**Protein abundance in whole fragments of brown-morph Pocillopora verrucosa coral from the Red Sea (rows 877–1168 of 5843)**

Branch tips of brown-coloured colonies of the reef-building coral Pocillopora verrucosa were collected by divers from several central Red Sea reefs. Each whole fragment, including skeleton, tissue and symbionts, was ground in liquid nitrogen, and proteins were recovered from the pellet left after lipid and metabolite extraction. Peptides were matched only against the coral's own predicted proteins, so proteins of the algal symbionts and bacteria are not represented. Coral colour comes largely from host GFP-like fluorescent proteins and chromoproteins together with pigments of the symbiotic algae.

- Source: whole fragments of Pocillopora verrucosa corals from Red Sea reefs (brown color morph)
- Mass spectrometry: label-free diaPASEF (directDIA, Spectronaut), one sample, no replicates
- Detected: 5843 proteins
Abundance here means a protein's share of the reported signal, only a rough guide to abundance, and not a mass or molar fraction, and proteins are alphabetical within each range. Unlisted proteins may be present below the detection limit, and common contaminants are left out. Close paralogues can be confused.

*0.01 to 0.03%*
Pver_g10007.t1; Pver_g10038.t1 (Axin interactor, dorsalization-associated protein (Axin interaction partner and dorsalization antagonist)); Pver_g10087.t1 (Uncharacterized protein); Pver_g10132.t1 (Uncharacterized protein); Pver_g10232.t1 (ATPase inhibitor, mitochondrial (ATP synthase F1 subunit epsilon) (Inhibitor of F(1)F(o)-ATPase) (IF(1)) (IF1)); Pver_g10257.t2 (Dehydrogenase/reductase SDR family member 7 (EC 1.1.-.-) (Retinal short-chain dehydrogenase/reductase 4) (retSDR4)); Pver_g1035.t2 (Sphingosine-1-phosphate lyase 1 (S1PL) (SP-lyase 1) (SPL) (SPL 1) (EC 4.1.2.27) (Sphingosine-1-phosphate aldolase)); Pver_g10404.t1 (Integrin alpha-7 (H36-alpha7)); Pver_g1041.t2 (Putative ferric-chelate reductase 1 (EC 1.-.-.-)); Pver_g1043.t1 (Proteasome assembly chaperone 3 (PAC-3) (mPAC3)); Pver_g10534.t1 (Acidic leucine-rich nuclear phosphoprotein 32 family member A).
Pver_g10571.t1 (Uncharacterized protein); Pver_g1074.t1 (Metalloproteinase inhibitor 1 (Tissue inhibitor of metalloproteinases 1) (TIMP-1)); Pver_g10788.t1 (Golgi-associated plant pathogenesis-related protein 1 (GAPR-1) (Golgi-associated PR-1 protein) (Glioma pathogenesis-related protein 2) (GliPR 2)); Pver_g1082.t3 (Glutamate--cysteine ligase catalytic subunit (EC 6.3.2.2) (GCS heavy chain) (Gamma-ECS) (Gamma-glutamylcysteine synthetase)); Pver_g1096.t2 (Major facilitator superfamily domain-containing protein 1); Pver_g11047.t1 (Hsp90 co-chaperone Cdc37 (Hsp90 chaperone protein kinase-targeting subunit) (p50Cdc37)); Pver_g11063.t1 (26S proteasome regulatory subunit 4 (P26s4)); Pver_g11152.t1 (Hemicentin-2); Pver_g11174.t1 (Signal peptidase complex subunit 1 (EC 3.4.-.-) (Microsomal signal peptidase 12 kDa subunit) (SPase 12 kDa subunit)); Pver_g11185.t1 (Nuclease EXOG, mitochondrial (EC 3.1.30.-) (Endonuclease G-like 1) (Endo G-like 1)); Pver_g11277.t1 (Antho-RFamide neuropeptides type 2).
Pver_g11333.t2 (Lipopolysaccharide-binding protein (LBP)); Pver_g1134.t1 (Uncharacterized protein); Pver_g11349.t1 (Intelectin-2 (Endothelial lectin HL-2)); Pver_g11444.t1 (Putative aminopeptidase W07G4.4 (EC 3.4.11.-)); Pver_g11473.t1 (Reticulocyte-binding protein 2 homolog a); Pver_g11661.t1 (Hydroxysteroid dehydrogenase-like protein 2 (EC 1.-.-.-)); Pver_g11679.t2 (RNA-binding protein 39 (RNA-binding motif protein 39)); Pver_g11702.t1 (Serine/threonine-protein kinase PAK 3 (EC 2.7.11.1) (Beta-PAK) (p21-activated kinase 3) (PAK-3) (p65-PAK)); Pver_g11706.t1 (Rho guanine nucleotide exchange factor 11 (PDZ-RhoGEF)); Pver_g11731.t1 (DnaJ homolog subfamily B member 12 (mDj10)); Pver_g11737.t1 (Annexin A13 (Annexin XIII) (Annexin-13) (Intestine-specific annexin) (ISA)).
Pver_g12046.t1 (Caprin-1 (Cytoplasmic activation- and proliferation-associated protein 1) (GPI-anchored protein p137) (GPI-p137) (p137GPI) (RNA granule protein 105)); Pver_g12087.t1 (Coiled-coil and C2 domain-containing protein 1B); Pver_g12105.t1 (Tyrosine kinase receptor Cad96Ca (EC 2.7.10.1) (Cadherin-96Ca) (Tyrosine kinase receptor HD-14)); Pver_g12223.t1 (CD151 antigen (Platelet-endothelial tetraspan antigen 3) (PETA-3) (CD antigen CD151)); Pver_g12260.t1 (Uncharacterized protein); Pver_g12380.t1 (Leucine-rich PPR motif-containing protein, mitochondrial (130 kDa leucine-rich protein) (LRP 130) (Leucine rich protein 157) (rLRP157)); Pver_g12484.t1 (Calmodulin (CaM)); Pver_g1254.t1 (Plasminogen receptor (KT) (Plg-R(KT))); Pver_g12566.t1 (Probable small nuclear ribonucleoprotein-associated protein B (snRNP-B) (Sm protein B) (Sm-B) (SmB)); Pver_g12732.t1; Pver_g12822.t1 (Collagen alpha-1(XXV) chain (CLAC-P)).
Pver_g13198.t1 (Fibroblast growth factor receptor 1 (FGFR-1) (bFGF-R-1) (EC 2.7.10.1) (Basic fibroblast growth factor receptor 1) (Tyrosine kinase receptor CEK1)); Pver_g13226.t2 (Coactosin (Cyclic AMP-regulated protein p16) (Cytoskeletal protein p17)); Pver_g13239.t1 (Furin); Pver_g13303.t1 (Calcineurin subunit B type 1 (Protein phosphatase 2B regulatory subunit 1) (Protein phosphatase 3 regulatory subunit B alpha isoform 1)); Pver_g13477.t1 (Exocyst complex component 2 (Exocyst complex component Sec5)); Pver_g13604.t1 (Maltase 2 (EC 3.2.1.20)); Pver_g13688.t1 (Uncharacterized protein); Pver_g13791.t1 (Alpha-dioxygenase 1 (Alpha DOX1) (EC 1.14.99.-) (Fatty acid dioxygenase AlphaDOX1) (Pathogen-induced oxygenase) (Plant alpha dioxygenase 1)); Pver_g13850.t1 (Metabotropic glutamate receptor 7 (mGluR7)); Pver_g139.t2 (Probable ATP-dependent RNA helicase DDX5 (EC 3.6.4.13) (DEAD box protein 5)); Pver_g13930.t1.
Pver_g13958.t1 (Histidine--tRNA ligase, cytoplasmic (EC 6.1.1.21) (Histidyl-tRNA synthetase) (HisRS)); Pver_g13981.t1 (Alpha-glucosidase 2 (EC 3.2.1.20) (Alpha-glucosidase II)); Pver_g1400.t1 (Aldo-keto reductase family 1 member A1 (EC 1.1.1.2) (EC 1.1.1.33) (EC 1.1.1.372) (EC 1.1.1.54) (Alcohol dehydrogenase); Pver_g14048.t1 (Cathepsin B-like protease 3 (EC 3.4.22.-) (Cathepsin B3) (AtCathB3)); Pver_g14085.t1 (Tachylectin-2 (Lectin L10c)); Pver_g1409.t1; Pver_g14122.t1 (Striatin-3 (Cell cycle autoantigen SG2NA) (S/G2 antigen)); Pver_g14193.t1 (UBX domain-containing protein 4 (Erasin) (UBX domain-containing protein 2)); Pver_g14501.t1 (Putative aminopeptidase W07G4.4 (EC 3.4.11.-)); Pver_g14643.t1 (Unconventional myosin-XVIIIa (Molecule associated with JAK3 N-terminus) (MAJN) (Myosin containing a PDZ domain) (Surfactant protein receptor SP-R210) (SP-R210)); Pver_g14666.t1 (Proline and serine-rich protein 1).
Pver_g14713.t1 (Uncharacterized protein); Pver_g14730.t1 (DnaJ homolog subfamily C member 7 (Cytoplasmic CAR retention protein) (CCRP) (MDj11) (Tetratricopeptide repeat protein 2) (TPR repeat protein 2)); Pver_g14833.t1 (Balbiani ring protein 3); Pver_g14876.t1 (Microsomal glutathione S-transferase 1 (Microsomal GST-1) (EC 2.5.1.18) (Microsomal GST-I)); Pver_g15025.t1 (Ras-related protein Rab-32); Pver_g15077.t1 (RNA binding protein fox-1 homolog 1 (Ataxin-2-binding protein 1) (Fox-1 homolog A) (Hexaribonucleotide-binding protein 1)); Pver_g15172.t1 (Eukaryotic translation initiation factor 2 subunit 2 (Eukaryotic translation initiation factor 2 subunit beta) (eIF-2-beta)); Pver_g15269.t1 (Endonuclease_NS domain-containing protein); Pver_g15308.t1 (Mitochondrial import inner membrane translocase subunit TIM14 (DnaJ homolog subfamily C member 19)); Pver_g15327.t1; Pver_g15374.t1 (Alanine aminotransferase 2 (ALT2) (EC 2.6.1.2) (Glutamate pyruvate transaminase 2) (GPT 2) (Glutamic--alanine transaminase 2) (Glutamic--pyruvic transaminase 2)).
Pver_g15402.t1 (Collagen alpha-6(VI) chain); Pver_g15424.t1 (Uncharacterized protein); Pver_g15444.t1 (GFP-like fluorescent chromoprotein amFP486); Pver_g15479.t1 (COP9 signalosome complex subunit 5 (Signalosome subunit 5) (EC 3.4.-.-)); Pver_g15492.t1 (Transcription elongation regulator 1 (TATA box-binding protein-associated factor 2S) (Transcription factor CA150)); Pver_g15495.t1 (Zinc metalloproteinase nas-4 (EC 3.4.24.-) (Nematode astacin 4)); Pver_g15521.t1 (Blastula protease 10 (EC 3.4.24.-)); Pver_g156.t2 (40S ribosomal protein S12 (Small ribosomal subunit protein eS12)); Pver_g15656.t2 (Ras-like GTP-binding protein RHO); Pver_g1579.t1 (Sialate O-acetylesterase (EC 3.1.1.53) (H-Lse) (Sialic acid-specific 9-O-acetylesterase)); Pver_g15892.t1 (Lamina-associated polypeptide 2, isoform beta (Thymopoietin isoform beta) (TP beta)).
Pver_g15945.t1 (Uncharacterized protein); Pver_g15951.t1 (Sorting nexin-30); Pver_g15960.t1 (Prefoldin subunit 1); Pver_g16118.t1 (Translation initiation factor IF-2); Pver_g16172.t1 (Enoyl-CoA hydratase, mitochondrial (EC 4.2.1.17) (Enoyl-CoA hydratase 1) (Short-chain enoyl-CoA hydratase) (SCEH)); Pver_g16215.t1 (Uncharacterized protein); Pver_g16242.t1 (Chymotrypsin-like elastase family member 3B (EC 3.4.21.70) (Elastase IIIB) (Elastase-3B) (Protease E)); Pver_g16344.t2 (G-protein-signaling modulator 1 (Activator of G-protein signaling 3)); Pver_g16394.t1 (Probable 4-coumarate--CoA ligase 5 (4CL 5) (Os4CL5) (EC 6.2.1.12) (4-coumaroyl-CoA synthase 5)); Pver_g16458.t2 (Methionine--tRNA ligase, cytoplasmic (EC 6.1.1.10) (Methionyl-tRNA synthetase) (MetRS)); Pver_g16522.t2 (Nuclear pore complex protein Nup205 (205 kDa nucleoporin) (Nucleoporin Nup205)).
Pver_g16569.t1 (Replication protein A 14 kDa subunit (RP-A p14) (Replication factor A protein 3) (RF-A protein 3)); Pver_g16599.t1; Pver_g16786.t1 (CDGSH iron-sulfur domain-containing protein 2); Pver_g16939.t1 (Ficolin-1 (Collagen/fibrinogen domain-containing protein 1) (Ficolin-A) (Ficolin-alpha) (M-ficolin)); Pver_g16940.t1; Pver_g17034.t1 (S-crystallin SL11 (Major lens polypeptide)); Pver_g17035.t1; Pver_g17377.t1 (Protein disulfide-isomerase A4 (EC 5.3.4.1)); Pver_g17458.t1 (Uncharacterized protein); Pver_g17527.t1; Pver_g17594.t1 (Protein toll).
Pver_g17660.t1 (Ornithine carbamoyltransferase, mitochondrial (EC 2.1.3.3) (Ornithine transcarbamylase) (OTCase)); Pver_g17955.t1 (Uncharacterized protein); Pver_g18234.t1 (Immunoglobulin superfamily member 10 (IgSF10) (Calvaria mechanical force protein 608) (CMF608)); Pver_g1833.t1 (RILP-like protein 1 (Rab-interacting lysosomal-like protein 1)); Pver_g18530.t1 (NodB homology domain-containing protein); Pver_g18536.t1 (Calmodulin (CaM)); Pver_g18546.t2; Pver_g18553.t2 (CKLF-like MARVEL transmembrane domain-containing protein 4 (Chemokine-like factor superfamily member 4)); Pver_g18595.t2 (Aggrecan core protein (Cartilage-specific proteoglycan core protein) (CSPCP)); Pver_g18597.t1 (Retrovirus-related Pol polyprotein); Pver_g18712.t2 (Fumarate hydratase, mitochondrial (Fumarase) (EC 4.2.1.2)).
Pver_g18876.t1 (Radixin); Pver_g18953.t2 (Integrin beta-1-A); Pver_g19013.t1 (OTU domain-containing protein 4); Pver_g19222.t1 (Uncharacterized protein); Pver_g19240.t1; Pver_g19415.t2 (GFP-like fluorescent chromoprotein amFP486); Pver_g19620.t1; Pver_g2149.t1 (Polycystic kidney disease protein 1-like 2); Pver_g2209.t1 (Arf-GAP domain and FG repeat-containing protein 2 (HIV-1 Rev-binding protein-like protein) (Rev/Rex activation domain-binding protein related) (RAB-R)); Pver_g2231.t1 (Transcription factor Sox-3-A (xSox3) (xSox-B1)); Pver_g2240.t1 (Glycerol kinase (GK) (Glycerokinase) (EC 2.7.1.30) (ATP:glycerol 3-phosphotransferase)).
Pver_g2252.t1 (Adenylate kinase 9 (AK 9) (EC 2.7.4.4) (EC 2.7.4.6) (Adenylate kinase domain-containing protein 1) (Adenylate kinase domain-containing protein 2)); Pver_g22771.t1 (SH3 domain-binding protein 2 (3BP-2)); Pver_g2278.t2 (G patch domain-containing protein 4); Pver_g22828.t2 (Allograft inflammatory factor 1 (AIF-1)); Pver_g22880.t1 (Olfactomedin-like protein 2B); Pver_g230.t1 (Hemicentin-1 (Fibulin-6) (FIBL-6)); Pver_g23081.t1 (LIM domain-containing protein 2); Pver_g23127.t1 (Monocarboxylate transporter 10 (MCT 10) (Solute carrier family 16 member 10)); Pver_g23179.t1 (CUB and peptidase domain-containing protein 1); Pver_g235.t1 (Peroxidasin homolog (EC 1.11.1.7)); Pver_g237.t1_g236.t1 (Peroxidasin homolog (EC 1.11.1.7) (Melanoma-associated antigen MG50) (Vascular peroxidase 1) (p53-responsive gene 2 protein)).
Pver_g2380.t2 (Mucin-like protein); Pver_g24115.t2; Pver_g24185.t2 (Penicillin acylase (EC 3.5.1.11) (Penicillin V amidase) (PVA)); Pver_g24699.t1 (Arylsulfatase I (ASI) (EC 3.1.6.-)); Pver_g2513.t2 (E3 ubiquitin-protein ligase pellino homolog 2 (Pellino-2) (EC 2.3.2.27) (RING-type E3 ubiquitin transferase pellino homolog 2)); Pver_g25484.t1 (DNA-directed RNA polymerase subunit alpha (RNAP subunit alpha) (EC 2.7.7.6) (RNA polymerase subunit alpha) (Transcriptase subunit alpha)); Pver_g25661.t2 (Neogenin); Pver_g25778.t2 (KH domain-containing, RNA-binding, signal transduction-associated protein 2 (Sam68-like mammalian protein 1) (SLM-1) (rSLM-1)); Pver_g25786.t1 (Intersectin-2 (SH3 domain-containing protein 1B) (SH3P18) (SH3P18-like WASP-associated protein)); Pver_g25845.t1 (5-hydroxyisourate hydrolase (HIU hydrolase) (HIUHase) (EC 3.5.2.17) (Transthyretin-related protein)); Pver_g25857.t1 (60S ribosomal protein L31).
Pver_g25882.t1 (Reactive oxygen species modulator 1 (ROS modulator 1) (Protein MGR2 homolog)); Pver_g25908.t1.1.5de5cb67 (Electron transfer flavoprotein subunit alpha, mitochondrial (Alpha-ETF)); Pver_g25916.t1; Pver_g2592.t1 (Lipoxygenase homology domain-containing protein 1); Pver_g2594.t1 (Uncharacterized protein); Pver_g25967.t1 (KappaPI-actitoxin-Avd3c (KappaPI-AITX-Avd3c) (Kalicludine-2) (AsKC2)); Pver_g26081.t1 (Vigilin (High density lipoprotein-binding protein) (HDL-binding protein)); Pver_g26409.t1 (Isochorismatase domain-containing protein 2); Pver_g26616.t1 (Titin (EC 2.7.11.1) (Connectin)); Pver_g2662.t1 (von Willebrand factor A domain-containing protein 1); Pver_g2852.t1.
Pver_g3107.t1 (Type 2 phosphatidylinositol 4,5-bisphosphate 4-phosphatase (Type 2 PtdIns-4,5-P2 4-Ptase) (EC 3.1.3.78) (PtdIns-4,5-P2 4-Ptase II) (Transmembrane protein 55A)); Pver_g3112.t2; Pver_g3159.t1 (CDK5 regulatory subunit-associated protein 3); Pver_g3251.t2 (Dynamin-1-like protein (EC 3.6.5.5)); Pver_g3345.t1 (Cytochrome c oxidase subunit 5A, mitochondrial (Cytochrome c oxidase polypeptide Va)); Pver_g3352.t1 (Isocitrate dehydrogenase); Pver_g3362.t1 (Thiosulfate sulfurtransferase (EC 2.8.1.1) (Rhodanese)); Pver_g3569.t1 (Uncharacterized protein); Pver_g3701.t1 (GTP-binding nuclear protein Ran (GTPase Ran) (Ras-like protein TC4) (Ras-related nuclear protein)); Pver_g3703.t1 (Phosphoenolpyruvate phosphomutase (PEP mutase) (PEP phosphomutase) (Phosphoenolpyruvate mutase) (EC 5.4.2.9)); Pver_g3714.t1 (Uncharacterized protein).
Pver_g3732.t1 (Collagen alpha-1(VII) chain (Long-chain collagen) (LC collagen)); Pver_g3759.t1 (Alpha-L-fucosidase (EC 3.2.1.51) (Alpha-L-fucoside fucohydrolase)); Pver_g3911.t1 (ZP domain-containing protein); Pver_g3950.t2 (Tubulin polyglutamylase TTLL7 (EC 6.-.-.-) (Tubulin--tyrosine ligase-like protein 7) (mTTLL7)); Pver_g3968.t1 (SAP domain-containing ribonucleoprotein (Cytokine-induced protein of 29 kDa) (Nuclear protein Hcc-1) (Proliferation-associated cytokine-inducible protein CIP29)); Pver_g4076.t1 (Actin-related protein 2/3 complex subunit 2 (Arp2/3 complex 34 kDa subunit) (p34-ARC)); Pver_g4162.t1 (Ephrin-B1 (CEK5 ligand) (CEK5-L)); Pver_g4200.t1 (Chromatin target of PRMT1 protein (Friend of PRMT1 protein) (Small arginine- and glycine-rich protein) (SRAG)); Pver_g4346.t1 (DELTA-thalatoxin-Avl2a (DELTA-TATX-Avl2a) (Toxin AvTX-60A) (Av60A)); Pver_g4355.t1 (Uncharacterized protein); Pver_g4406.t1.
Pver_g4418.t1 (Lactase-phlorizin hydrolase (Lactase-glycosylceramidase)); Pver_g4454.t1 (Tropomyosin beta chain (Beta-tropomyosin) (Tropomyosin-2)); Pver_g4458.t1 (Succinate--CoA ligase); Pver_g4505.t1 (Chymotrypsin-like protease CTRL-1 (EC 3.4.21.-)); Pver_g4545.t1 (MICOS complex subunit MIC60 (Cell proliferation-inducing gene 4/52 protein) (Mitochondrial inner membrane protein) (Mitofilin) (p87/89)); Pver_g4614.t1 (Cilia- and flagella-associated protein 52 (WD repeat-containing protein 16) (WD40-repeat protein up-regulated in HCC)); Pver_g4615.t1 (Ubiquitin carboxyl-terminal hydrolase 7 (EC 3.4.19.12) (Deubiquitinating enzyme 7) (Ubiquitin thioesterase 7) (Ubiquitin-specific-processing protease 7)); Pver_g4676.t2 (Collagen alpha-3(VI) chain); Pver_g4798.t1 (Ubiquitin-associated protein 2-like (Protein NICE-4)); Pver_g4831.t1 (Oxysterol-binding protein-related protein 9); Pver_g4845.t1.
Pver_g4850.t1 (Group XIIA secretory phospholipase A2 (GXII sPLA2) (sPLA2-XII) (EC 3.1.1.4) (Phosphatidylcholine 2-acylhydrolase 12A)); Pver_g4886.t2; Pver_g493.t1 (Dolichyl-diphosphooligosaccharide--protein glycosyltransferase subunit DAD1 (Oligosaccharyl transferase subunit DAD1) (Defender against cell death 1) (DAD-1)); Pver_g501.t1.1.5de5c955 (Dehydrogenase/reductase SDR family member 1 (EC 1.1.-.-)); Pver_g5074.t1 (Proliferation-associated protein 2G4); Pver_g5094.t1 (Insoluble matrix shell protein 1); Pver_g5142.t1 (Adenosylhomocysteinase (AdoHcyase) (EC 3.3.1.1) (Protein dumpy-14) (S-adenosyl-L-homocysteine hydrolase)); Pver_g5273.t1 (Uncharacterized protein); Pver_g5456.t1 (Glutamate receptor 2 (GluR-2) (AMPA-selective glutamate receptor 2) (GluR-B) (GluR-K2) (Glutamate receptor ionotropic, AMPA 2) (GluA2)); Pver_g5538.t1; Pver_g5565.t2 (Cytochrome c oxidase subunit NDUFA4).
Pver_g561.t1 (SH2 domain-containing adapter protein F); Pver_g5704.t1; Pver_g5749.t1 (Probable glycoprotein hormone G-protein coupled receptor); Pver_g6074.t1 (Translocon-associated protein subunit gamma (TRAP-gamma) (Signal sequence receptor subunit gamma) (SSR-gamma)); Pver_g6127.t1 (SURP and G-patch domain-containing protein 2 (Arginine/serine-rich-splicing factor 14) (Splicing factor, arginine/serine-rich 14)); Pver_g613.t1 (ELAV-like protein 2 (ELAV-like neuronal protein 1) (Hu-antigen B) (HuB) (Nervous system-specific RNA-binding protein Mel-N1)); Pver_g6151.t2 (Serine--pyruvate aminotransferase, mitochondrial (SPT) (EC 2.6.1.51) (Alanine--glyoxylate aminotransferase) (AGT) (EC 2.6.1.44)); Pver_g6204.t2 (Dynein light chain 2, cytoplasmic); Pver_g6247.t1 (Synapse differentiation-inducing gene protein 1 (SynDIG1) (Dispanin subfamily C member 2) (DSPC2) (Transmembrane protein 90B)); Pver_g6352.t1 (Growth factor receptor-bound protein 2 (Adapter protein GRB2) (Protein Ash) (SH2/SH3 adapter GRB2)); Pver_g6436.t1 (Thioredoxin domain-containing protein 17 (14 kDa thioredoxin-related protein) (TRP14) (Protein 42-9-9) (Thioredoxin-like protein 5)).
Pver_g6455.t1 (Proteasome subunit beta type-6 (EC 3.4.25.1)); Pver_g6477.t1 (Catenin delta-2 (Delta-catenin) (GT24) (Neural plakophilin-related ARM-repeat protein) (NPRAP) (Neurojungin)); Pver_g6531.t1 (CUB and peptidase domain-containing protein 1); Pver_g655.t2; Pver_g6607.t1 (Sodium/glucose cotransporter 4 (Na(+)/glucose cotransporter 4) (Solute carrier family 5 member 9)); Pver_g6638.t1 (Cytosolic non-specific dipeptidase (EC 3.4.13.18) (CNDP dipeptidase 2) (Glutamate carboxypeptidase-like protein 1)); Pver_g6673.t1 (Programmed cell death 6-interacting protein (ALG-2-interacting protein 1) (ALG-2-interacting protein X) (E2F1-inducible protein) (Eig2)); Pver_g6692.t1 (Synaptic vesicle membrane protein VAT-1 homolog (EC 1.-.-.-)); Pver_g6756.t1 (Peroxiredoxin-4 (EC 1.11.1.15) (Peroxiredoxin IV) (Prx-IV)); Pver_g6834.t2 (Hsc70-interacting protein (Hip) (Protein FAM10A1) (Protein ST13 homolog)); Pver_g6904.t2.
Pver_g6942.t1 (Valine--tRNA ligase (EC 6.1.1.9) (Protein G7a) (Valyl-tRNA synthetase) (ValRS)); Pver_g6961.t1 (Splicing factor 3A subunit 2); Pver_g6982.t2 (Adenosine kinase 1 (AK 1) (EC 2.7.1.20) (Adenosine 5'-phosphotransferase 1)); Pver_g7007.t1 (Uncharacterized protein); Pver_g7058.t1 (Serine hydroxymethyltransferase, mitochondrial (SHMT) (EC 2.1.2.1) (Glycine hydroxymethyltransferase) (Serine methylase)); Pver_g7111.t1 (Dipeptidase 1 (EC 3.4.13.19) (Microsomal dipeptidase) (Renal dipeptidase)); Pver_g7167.t1 (Translation initiation factor eIF-2B subunit gamma (eIF-2B GDP-GTP exchange factor subunit gamma)); Pver_g7177.t2 (Nephrocystin-3); Pver_g7230.t1 (2,4-dienoyl-CoA reductase, mitochondrial (EC 1.3.1.34) (2,4-dienoyl-CoA reductase); Pver_g726.t1 (Poly(U)-specific endoribonuclease-B (EC 3.1.-.-) (Protein endoU-B) (Uridylate-specific endoribonuclease-B)); Pver_g7341.t1.
Pver_g7353.t1 (Transitional endoplasmic reticulum ATPase (TER ATPase) (EC 3.6.4.6) (15S Mg(2+)-ATPase p97 subunit) (p97) (Valosin-containing protein) (VCP)); Pver_g7481.t1; Pver_g7520.t2 (Protein-glutamine gamma-glutamyltransferase K (EC 2.3.2.13) (Epidermal TGase) (Transglutaminase K) (TG(K)) (TGK) (TGase K) (Transglutaminase-1) (TGase-1)); Pver_g7523.t1 (Tauropine dehydrogenase (TaDH) (EC 1.5.1.23) (NAD: tauropine oxidoreductase)); Pver_g7570.t1 (Ras-like protein rasC); Pver_g7644.t1 (Tubulin beta chain (Beta-tubulin)); Pver_g770.t1 (Unconventional myosin-X (Unconventional myosin-10)); Pver_g7701.t2 (Alpha-adducin (Erythrocyte adducin subunit alpha)); Pver_g7883.t1 (LIM and SH3 domain protein 1 (LASP-1)); Pver_g8012.t1 (Ras-related protein SEC4); Pver_g8044.t1 (Uncharacterized protein).
Pver_g8054.t1 (Uncharacterized protein); Pver_g8078.t1 (Uncharacterized protein); Pver_g8079.t1 (D-3-phosphoglycerate dehydrogenase (3-PGDH) (EC 1.1.1.95) (2-oxoglutarate reductase) (EC 1.1.1.399) (Malate dehydrogenase) (EC 1.1.1.37)); Pver_g8083.t1 (Tyrosinase (EC 1.14.18.1) (Monophenol monooxygenase)); Pver_g8142.t1 (Epsin-2 (EPS-15-interacting protein 2) (Intersectin-EH-binding protein 2) (Ibp2)); Pver_g816.t2 (Cytoplasmic dynein 1 heavy chain 1 (Cytoplasmic dynein heavy chain 1) (Dynein heavy chain, cytosolic)); Pver_g8316.t1 (Membrane-associated guanylate kinase, WW and PDZ domain-containing protein 3 (Membrane-associated guanylate kinase inverted 3) (MAGI-3)); Pver_g8327.t1 (Uncharacterized protein); Pver_g8396.t1 (Hemicentin-1 (Fibulin-6) (FIBL-6)); Pver_g847.t1; Pver_g8486.t1 (Src kinase-associated phosphoprotein 2).
Pver_g8562.t1; Pver_g8570.t1 (SUMO-conjugating enzyme ubc9 (EC 2.3.2.-) (Ubiquitin carrier protein 9) (Ubiquitin carrier protein hus5) (Ubiquitin-conjugating enzyme E2-18 kDa)); Pver_g8707.t1 (Transmembrane protein 234-like); Pver_g8714.t1 (Leukocyte elastase inhibitor (LEI) (Leukocyte neutral proteinase inhibitor) (LNPI) (Serpin B1)); Pver_g8794.t1 (WAP domain-containing protein); Pver_g8799.t1 (L-lactate dehydrogenase (EC 1.1.1.27)); Pver_g8932.t1 (Phosphotriesterase-related protein (EC 3.1.-.-) (Parathion hydrolase-related protein)); Pver_g8953.t2 (Solute carrier family 49 member 4 (Disrupted in renal carcinoma protein 2 homolog)); Pver_g8977.t1 (T-complex protein 1 subunit delta (TCP-1-delta) (CCT-delta) (Stimulator of TAR RNA-binding)); Pver_g8987.t1 (Synaptophysin-like protein 1 (Pantophysin)); Pver_g8998.t1 (Rab GDP dissociation inhibitor alpha (Rab GDI alpha) (Guanosine diphosphate dissociation inhibitor 1) (GDI-1)).
Pver_g9090.t1.1.5de5ca46 (Phospholipase A-2-activating protein (PLA2P) (PLAP)); Pver_g9092.t2 (A disintegrin and metalloproteinase with thrombospondin motifs 6 (ADAM-TS 6) (ADAM-TS6) (ADAMTS-6) (EC 3.4.24.-)); Pver_g9098.t1 (Heme-binding protein 2 (Placental protein 23) (PP23) (Protein SOUL)); Pver_g9254.t1 (Arsenite methyltransferase (EC 2.1.1.137) (Methylarsonite methyltransferase) (S-adenosyl-L-methionine:arsenic(III) methyltransferase)); Pver_g9265.t1 (Superoxide dismutase); Pver_g9355.t2 (Villin-1); Pver_g9593.t1 (Beta-arrestin-1 (Arrestin beta-1)); Pver_g9649.t1 (Numb-like protein); Pver_g9655.t1 (Protein O-linked-mannose beta-1,2-N-acetylglucosaminyltransferase 1); Pver_g9868.t1 (Leucine zipper transcription factor-like protein 1); Pver_g9934.t1 (Guanine nucleotide-binding protein G(s) subunit alpha (Adenylate cyclase-stimulating G alpha protein)).
Pver_g996.t1 (Apoptosis-inducing factor 1, mitochondrial (EC 1.1.1.-) (Programmed cell death protein 8)); Pver_novel_model_336_5de57afd (CTCK domain-containing protein); Pver_novel_model_339_5de57afd (BRICHOS domain-containing protein); Pver_novel_model_535_5de57afd (Actin-related protein 2/3 complex subunit 4); Pver_novel_model_649_5de57afd (SMP domain-containing protein); Pver_novel_model_817_5de57afd.